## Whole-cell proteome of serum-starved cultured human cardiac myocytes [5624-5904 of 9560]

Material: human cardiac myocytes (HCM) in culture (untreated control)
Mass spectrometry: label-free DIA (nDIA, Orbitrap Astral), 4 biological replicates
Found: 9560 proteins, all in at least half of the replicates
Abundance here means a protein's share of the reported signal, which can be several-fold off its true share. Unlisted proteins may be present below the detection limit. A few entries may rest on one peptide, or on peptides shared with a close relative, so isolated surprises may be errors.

| Rank | Gene name | Protein id | Share (ppm) | Detected in |
| --- | --- | --- | --- | --- |
| 5624 | ANK1 | P16157 | 11 | 4/4 |
| 5625 | TMEM209 | Q96SK2 | 11 | 4/4 |
| 5626 | KCTD10 | Q9H3F6 | 11 | 4/4 |
| 5627 | TACC3 | Q9Y6A5 | 11 | 4/4 |
| 5628 | KDM5C | P41229 | 11 | 4/4 |
| 5629 | F11R | Q9Y624 | 11 | 4/4 |
| 5630 | LRCH1 | Q9Y2L9 | 11 | 4/4 |
| 5631 | CALCOCO2 | Q13137 | 11 | 4/4 |
| 5632 | ARL6 | Q9H0F7 | 11 | 4/4 |
| 5633 | RXRA | P19793 | 11 | 4/4 |
| 5634 | HDAC4 | P56524 | 11 | 4/4 |
| 5635 | FGF7 | P21781 | 11 | 4/4 |
| 5636 | CCDC91 | Q7Z6B0 | 11 | 4/4 |
| 5637 | NTAN1 | Q96AB6 | 11 | 4/4 |
| 5638 | METTL2B | Q6P1Q9 | 11 | 4/4 |
| 5639 | PPIL2 | Q13356 | 11 | 4/4 |
| 5640 | ZFYVE26 | Q68DK2 | 11 | 4/4 |
| 5641 | TUT7 | Q5VYS8 | 11 | 4/4 |
| 5642 | DERL2 | Q9GZP9 | 11 | 4/4 |
| 5643 | APOBEC3C | Q9NRW3 | 11 | 4/4 |
| 5644 | CHPF | Q8IZ52 | 11 | 4/4 |
| 5645 | PPCDC | Q96CD2 | 11 | 4/4 |
| 5646 | DENND11 | A4D1U4 | 11 | 4/4 |
| 5647 | YEATS2 | Q9ULM3 | 11 | 4/4 |
| 5648 | DIPK2A | Q8NDZ4 | 11 | 4/4 |
| 5649 | SLC20A1 | Q8WUM9 | 11 | 4/4 |
| 5650 | WRNIP1 | Q96S55 | 11 | 4/4 |
| 5651 | PSME3IP1 | Q9GZU8 | 11 | 4/4 |
| 5652 | POLR2M | P0CAP2 | 11 | 4/4 |
| 5653 | SFXN4 | Q6P4A7 | 11 | 4/4 |
| 5654 | NRBP2 | Q9NSY0 | 11 | 4/4 |
| 5655 | SLC12A5 | Q9H2X9 | 11 | 4/4 |
| 5656 | MGARP | Q8TDB4 | 11 | 4/4 |
| 5657 | VMA22 | Q96NT0 | 11 | 4/4 |
| 5658 | PRC1 | O43663 | 11 | 4/4 |
| 5659 | MAP7D3 | Q8IWC1 | 11 | 4/4 |
| 5660 | NARS2 | Q96I59 | 11 | 4/4 |
| 5661 | TVP23C | Q96ET8 | 11 | 4/4 |
| 5662 | HELZ | P42694 | 11 | 4/4 |
| 5663 | MCL1 | Q07820 | 11 | 4/4 |
| 5664 | LOXL3 | P58215 | 11 | 4/4 |
| 5665 | RRP36 | Q96EU6 | 11 | 4/4 |
| 5666 | KCTD15 | Q96SI1 | 11 | 4/4 |
| 5667 | ZNF592 | Q92610 | 11 | 4/4 |
| 5668 | EIF1AX | P47813 | 11 | 4/4 |
| 5669 | STX17 | P56962 | 11 | 4/4 |
| 5670 | SEC22A | Q96IW7 | 11 | 4/4 |
| 5671 | CUTC | Q9NTM9 | 11 | 4/4 |
| 5672 | LRRC41 | Q15345 | 11 | 4/4 |
| 5673 | GPS2 | Q13227 | 11 | 4/4 |
| 5674 | GCAT | O75600 | 11 | 4/4 |
| 5675 | DOLK | Q9UPQ8 | 11 | 4/4 |
| 5676 | SBF2 | Q86WG5 | 11 | 4/4 |
| 5677 | TMEM135 | Q86UB9 | 11 | 4/4 |
| 5678 | EIF4ENIF1 | Q9NRA8 | 11 | 4/4 |
| 5679 | NEK1 | Q96PY6 | 11 | 4/4 |
| 5680 | OXNAD1 | Q96HP4 | 11 | 4/4 |
| 5681 | ARIH2 | O95376 | 11 | 4/4 |
| 5682 | STAT5B | P51692 | 11 | 4/4 |
| 5683 | C3orf38 | Q5JPI3 | 11 | 4/4 |
| 5684 | CXXC5 | Q7LFL8 | 11 | 4/4 |
| 5685 | MPHOSPH8 | Q99549 | 11 | 4/4 |
| 5686 | EAPP | Q56P03 | 11 | 4/4 |
| 5687 | CDYL2 | Q8N8U2 | 11 | 3/4 |
| 5688 | SP3 | Q02447 | 11 | 4/4 |
| 5689 | CASP4 | P49662 | 11 | 4/4 |
| 5690 | HMGN5 | P82970 | 11 | 4/4 |
| 5691 | PCNT | O95613 | 11 | 4/4 |
| 5692 | MTMR10 | Q9NXD2 | 11 | 4/4 |
| 5693 | GPATCH4 | Q5T3I0 | 11 | 4/4 |
| 5694 | NXN | Q6DKJ4 | 11 | 4/4 |
| 5695 | CA5B | Q9Y2D0 | 11 | 4/4 |
| 5696 | TSPAN9 | O75954 | 11 | 4/4 |
| 5697 | SIRT5 | Q9NXA8 | 11 | 4/4 |
| 5698 | TTC21B | Q7Z4L5 | 11 | 4/4 |
| 5699 | PDGFD | Q9GZP0 | 11 | 4/4 |
| 5700 | BCORL1 | Q5H9F3 | 11 | 3/4 |
| 5701 | RSRC1 | Q96IZ7 | 11 | 4/4 |
| 5702 | ARSI | Q5FYB1 | 11 | 4/4 |
| 5703 | TMEM87B | Q96K49 | 11 | 4/4 |
| 5704 | PRKAR1B | P31321 | 11 | 4/4 |
| 5705 | GSTCD | Q8NEC7 | 11 | 4/4 |
| 5706 | KATNA1 | O75449 | 11 | 4/4 |
| 5707 | MFSD5 | Q6N075 | 11 | 4/4 |
| 5708 | PARS2 | Q7L3T8 | 11 | 4/4 |
| 5709 | HDDC3 | Q8N4P3 | 11 | 4/4 |
| 5710 | FHIP2B | Q86V87 | 11 | 4/4 |
| 5711 | MED19 | A0JLT2 | 11 | 4/4 |
| 5712 | VPS72 | Q15906 | 11 | 4/4 |
| 5713 | CCDC97 | Q96F63 | 11 | 4/4 |
| 5714 | FAM234A | Q9H0X4 | 11 | 4/4 |
| 5715 | MAPK7 | Q13164 | 11 | 4/4 |
| 5716 | TRMT11 | Q7Z4G4 | 11 | 4/4 |
| 5717 | PIP5K1C | O60331 | 11 | 4/4 |
| 5718 | PCDHGA9 | Q9Y5G4 | 11 | 4/4 |
| 5719 | CLMP | Q9H6B4 | 11 | 4/4 |
| 5720 | APOD | P05090 | 11 | 4/4 |
| 5721 | PDZRN3 | Q9UPQ7 | 11 | 4/4 |
| 5722 | GNG2 | P59768 | 11 | 4/4 |
| 5723 | SIRT3 | Q9NTG7 | 11 | 4/4 |
| 5724 | ELP5 | Q8TE02 | 11 | 4/4 |
| 5725 | IPO13 | O94829 | 11 | 4/4 |
| 5726 | PLK2 | Q9NYY3 | 11 | 4/4 |
| 5727 | BRAF | P15056 | 11 | 4/4 |
| 5728 | RTN4IP1 | Q8WWV3 | 10 | 4/4 |
| 5729 | PXK | Q7Z7A4 | 10 | 4/4 |
| 5730 | DPH6 | Q7L8W6 | 10 | 4/4 |
| 5731 | MAP1LC3A | Q9H492 | 10 | 4/4 |
| 5732 | MICALL2 | Q8IY33 | 10 | 4/4 |
| 5733 | CES1 | P23141 | 10 | 4/4 |
| 5734 | CDK17 | Q00537 | 10 | 4/4 |
| 5735 | ENPP1 | P22413 | 10 | 4/4 |
| 5736 | CPEB2 | Q7Z5Q1 | 10 | 4/4 |
| 5737 | BPHL | Q86WA6 | 10 | 4/4 |
| 5738 | TMEM63B | Q5T3F8 | 10 | 4/4 |
| 5739 | FIG4 | Q92562 | 10 | 4/4 |
| 5740 | NLRX1 | Q86UT6 | 10 | 4/4 |
| 5741 | BLOC1S5 | Q8TDH9 | 10 | 4/4 |
| 5742 | GPATCH8 | Q9UKJ3 | 10 | 4/4 |
| 5743 | KDM2B | Q8NHM5 | 10 | 4/4 |
| 5744 | CD82 | P27701 | 10 | 4/4 |
| 5745 | UBL7 | Q96S82 | 10 | 4/4 |
| 5746 | GMEB2 | Q9UKD1 | 10 | 4/4 |
| 5747 | WDR41 | Q9HAD4 | 10 | 4/4 |
| 5748 | TANGO6 | Q9C0B7 | 10 | 4/4 |
| 5749 | NEGR1 | Q7Z3B1 | 10 | 4/4 |
| 5750 | ITGA10 | O75578 | 10 | 4/4 |
| 5751 | MAGI1 | Q96QZ7 | 10 | 4/4 |
| 5752 | SMCR8 | Q8TEV9 | 10 | 4/4 |
| 5753 | AGGF1 | Q8N302 | 10 | 4/4 |
| 5754 | SFSWAP | Q12872 | 10 | 4/4 |
| 5755 | UGCG | Q16739 | 10 | 4/4 |
| 5756 | FAM120C | Q9NX05 | 10 | 4/4 |
| 5757 | SUFU | Q9UMX1 | 10 | 4/4 |
| 5758 | MTHFSD | Q2M296 | 10 | 4/4 |
| 5759 | CDKN1A | P38936 | 10 | 4/4 |
| 5760 | SYDE1 | Q6ZW31 | 10 | 4/4 |
| 5761 | VIRMA | Q69YN4 | 10 | 4/4 |
| 5762 | CENPS | Q8N2Z9 | 10 | 4/4 |
| 5763 | TGFB2 | P61812 | 10 | 4/4 |
| 5764 | GGA3 | Q9NZ52 | 10 | 4/4 |
| 5765 | TOP3B | O95985 | 10 | 4/4 |
| 5766 | VEZF1 | Q14119 | 10 | 4/4 |
| 5767 | FBP1 | P09467 | 10 | 4/4 |
| 5768 | NBR1 | Q14596 | 10 | 4/4 |
| 5769 | PANX1 | Q96RD7 | 10 | 4/4 |
| 5770 | PPOX | P50336 | 10 | 4/4 |
| 5771 | KIF16B | Q96L93 | 10 | 4/4 |
| 5772 | DDX28 | Q9NUL7 | 10 | 4/4 |
| 5773 | DHTKD1 | Q96HY7 | 10 | 4/4 |
| 5774 | ABT1 | Q9ULW3 | 10 | 4/4 |
| 5775 | RAMAC | Q9BTL3 | 10 | 4/4 |
| 5776 | DEGS1 | O15121 | 10 | 4/4 |
| 5777 | PYGO2 | Q9BRQ0 | 10 | 4/4 |
| 5778 | SAMD1 | Q6SPF0 | 10 | 4/4 |
| 5779 | RBM6 | P78332 | 10 | 4/4 |
| 5780 | PARP12 | Q9H0J9 | 10 | 4/4 |
| 5781 | CTH | P32929 | 10 | 4/4 |
| 5782 | STEAP2 | Q8NFT2 | 10 | 4/4 |
| 5783 | CASP10 | Q92851 | 10 | 4/4 |
| 5784 | CEP55 | Q53EZ4 | 10 | 4/4 |
| 5785 | CREG1 | O75629 | 10 | 4/4 |
| 5786 | DLG5 | Q8TDM6 | 10 | 4/4 |
| 5787 | NSUN4 | Q96CB9 | 10 | 4/4 |
| 5788 | PHF14 | O94880 | 10 | 4/4 |
| 5789 | SLC8A1 | P32418 | 10 | 4/4 |
| 5790 | RBBP6 | Q7Z6E9 | 10 | 4/4 |
| 5791 | CUSTOS | Q96C57 | 10 | 4/4 |
| 5792 | KYAT1 | Q16773 | 10 | 4/4 |
| 5793 | TEX30 | Q5JUR7 | 10 | 4/4 |
| 5794 | EBF1 | Q9UH73 | 10 | 4/4 |
| 5795 | OSBPL2 | Q9H1P3 | 10 | 4/4 |
| 5796 | TP53INP2 | Q8IXH6 | 10 | 4/4 |
| 5797 | SCAMP4 | Q969E2 | 10 | 4/4 |
| 5798 | HAX1 | O00165 | 10 | 4/4 |
| 5799 | CNNM4 | Q6P4Q7 | 10 | 4/4 |
| 5800 | PNISR | Q8TF01 | 10 | 4/4 |
| 5801 | BMP2K | Q9NSY1 | 10 | 4/4 |
| 5802 | RPS6KA2 | Q15349 | 10 | 4/4 |
| 5803 | COQ5 | Q5HYK3 | 10 | 4/4 |
| 5804 | OSMR | Q99650 | 10 | 4/4 |
| 5805 | PRAG1 | Q86YV5 | 10 | 4/4 |
| 5806 | MCEE | Q96PE7 | 10 | 4/4 |
| 5807 | ANGPTL2 | Q9UKU9 | 10 | 4/4 |
| 5808 | SH3BGRL2 | Q9UJC5 | 10 | 4/4 |
| 5809 | NPR2 | P20594 | 10 | 4/4 |
| 5810 | CCDC59 | Q9P031 | 10 | 4/4 |
| 5811 | ABCB10 | Q9NRK6 | 10 | 4/4 |
| 5812 | EXTL2 | Q9UBQ6 | 10 | 4/4 |
| 5813 | SH3RF1 | Q7Z6J0 | 10 | 4/4 |
| 5814 | IFIH1 | Q9BYX4 | 10 | 4/4 |
| 5815 | VANGL1 | Q8TAA9 | 10 | 4/4 |
| 5816 | SEZ6L2 | Q6UXD5 | 10 | 4/4 |
| 5817 | HEATR6 | Q6AI08 | 10 | 4/4 |
| 5818 | TMEM68 | Q96MH6 | 10 | 4/4 |
| 5819 | SLC37A4 | O43826 | 10 | 4/4 |
| 5820 | ZNF148 | Q9UQR1 | 10 | 4/4 |
| 5821 | ARHGEF10L | Q9HCE6 | 10 | 4/4 |
| 5822 | CNEP1R1 | Q8N9A8 | 10 | 4/4 |
| 5823 | SHISA4 | Q96DD7 | 10 | 4/4 |
| 5824 | CD68 | P34810 | 10 | 4/4 |
| 5825 | DHDDS | Q86SQ9 | 10 | 4/4 |
| 5826 | ZDHHC6 | Q9H6R6 | 10 | 4/4 |
| 5827 | POLR3F | Q9H1D9 | 10 | 4/4 |
| 5828 | ALG10 | Q5BKT4 | 10 | 4/4 |
| 5829 | DENND1A | Q8TEH3 | 10 | 4/4 |
| 5830 | TRAPPC10 | P48553 | 10 | 4/4 |
| 5831 | CFAP36 | Q96G28 | 10 | 4/4 |
| 5832 | SLC39A1 | Q9NY26 | 10 | 4/4 |
| 5833 | ASAP3 | Q8TDY4 | 10 | 4/4 |
| 5834 | CHAC2 | Q8WUX2 | 10 | 4/4 |
| 5835 | DDX55 | Q8NHQ9 | 10 | 4/4 |
| 5836 | MRPL51 | Q4U2R6 | 10 | 4/4 |
| 5837 | LYNX1 | P0DP58 | 10 | 4/4 |
| 5838 | EPHX2 | P34913 | 10 | 4/4 |
| 5839 | B4GAT1 | O43505 | 10 | 4/4 |
| 5840 | MYCT1 | Q8N699 | 10 | 4/4 |
| 5841 | MOCS1 | Q9NZB8 | 10 | 4/4 |
| 5842 | KNOP1 | Q1ED39 | 10 | 4/4 |
| 5843 | TRMT61A | Q96FX7 | 10 | 4/4 |
| 5844 | CGREF1 | Q99674 | 10 | 4/4 |
| 5845 | RMND5A | Q9H871 | 10 | 4/4 |
| 5846 | IL1R1 | P14778 | 9.9 | 4/4 |
| 5847 | LHFPL2 | Q6ZUX7 | 9.9 | 4/4 |
| 5848 | FAM133A | Q8N9E0 | 9.9 | 4/4 |
| 5849 | CSNK1D | P48730 | 9.9 | 4/4 |
| 5850 | C6orf120 | Q7Z4R8 | 9.9 | 4/4 |
| 5851 | KMT2A | Q03164 | 9.9 | 4/4 |
| 5852 | ADAM15 | Q13444 | 9.9 | 4/4 |
| 5853 | NSD2 | O96028 | 9.9 | 4/4 |
| 5854 | CCDC127 | Q96BQ5 | 9.9 | 4/4 |
| 5855 | INTS2 | Q9H0H0 | 9.9 | 4/4 |
| 5856 | EPC2 | Q52LR7 | 9.9 | 4/4 |
| 5857 | GNPTG | Q9UJJ9 | 9.9 | 4/4 |
| 5858 | C2orf76 | Q3KRA6 | 9.9 | 4/4 |
| 5859 | MAP4K3 | Q8IVH8 | 9.9 | 4/4 |
| 5860 | TBPL1 | P62380 | 9.9 | 4/4 |
| 5861 | TERF2 | Q15554 | 9.9 | 4/4 |
| 5862 | TPCN1 | Q9ULQ1 | 9.9 | 4/4 |
| 5863 | CNIH1 | O95406 | 9.9 | 4/4 |
| 5864 | SLC20A2 | Q08357 | 9.9 | 4/4 |
| 5865 | NCAPG2 | Q86XI2 | 9.9 | 4/4 |
| 5866 | GPATCH11 | Q8N954 | 9.9 | 4/4 |
| 5867 | ABCA6 | Q8N139 | 9.9 | 4/4 |
| 5868 | METTL15 | A6NJ78 | 9.8 | 4/4 |
| 5869 | PDZD11 | Q5EBL8 | 9.8 | 4/4 |
| 5870 | CYBA | P13498 | 9.8 | 4/4 |
| 5871 | SLC38A1 | Q9H2H9 | 9.8 | 4/4 |
| 5872 | HAUS5 | O94927 | 9.8 | 4/4 |
| 5873 | AKT3 | Q9Y243 | 9.8 | 4/4 |
| 5874 | OXSM | Q9NWU1 | 9.8 | 4/4 |
| 5875 | PARP10 | Q53GL7 | 9.8 | 4/4 |
| 5876 | OFD1 | O75665 | 9.8 | 4/4 |
| 5877 | SYT11 | Q9BT88 | 9.8 | 4/4 |
| 5878 | NSUN5 | Q96P11 | 9.8 | 4/4 |
| 5879 | UNC93B1 | Q9H1C4 | 9.8 | 4/4 |
| 5880 | MYPN | Q86TC9 | 9.8 | 4/4 |
| 5881 | LOXL4 | Q96JB6 | 9.8 | 4/4 |
| 5882 | ERAL1 | O75616 | 9.8 | 4/4 |
| 5883 | FBXO4 | Q9UKT5 | 9.8 | 4/4 |
| 5884 | PIGL | Q9Y2B2 | 9.8 | 2/4 |
| 5885 | ERBB2 | P04626 | 9.8 | 4/4 |
| 5886 | LDAF1 | Q96B96 | 9.8 | 4/4 |
| 5887 | TRPT1 | Q86TN4 | 9.7 | 4/4 |
| 5888 | QRSL1 | Q9H0R6 | 9.7 | 4/4 |
| 5889 | CEP192 | Q8TEP8 | 9.7 | 4/4 |
| 5890 | SMG6 | Q86US8 | 9.7 | 4/4 |
| 5891 | EP300 | Q09472 | 9.7 | 4/4 |
| 5892 | COQ6 | Q9Y2Z9 | 9.7 | 4/4 |
| 5893 | CIAO2A | Q9H5X1 | 9.7 | 4/4 |
| 5894 | IQSEC1 | Q6DN90 | 9.7 | 4/4 |
| 5895 | GRB10 | Q13322 | 9.7 | 4/4 |
| 5896 | MRGBP | Q9NV56 | 9.7 | 4/4 |
| 5897 | BAG4 | O95429 | 9.7 | 4/4 |
| 5898 | PTAR1 | Q7Z6K3 | 9.7 | 4/4 |
| 5899 | SGCE | O43556 | 9.7 | 4/4 |
| 5900 | PEX16 | Q9Y5Y5 | 9.7 | 4/4 |
| 5901 | PDE3B | Q13370 | 9.7 | 4/4 |
| 5902 | TATDN3 | Q17R31 | 9.7 | 4/4 |
| 5903 | ARL4C | P56559 | 9.7 | 4/4 |
| 5904 | AKAP11 | Q9UKA4 | 9.7 | 4/4 |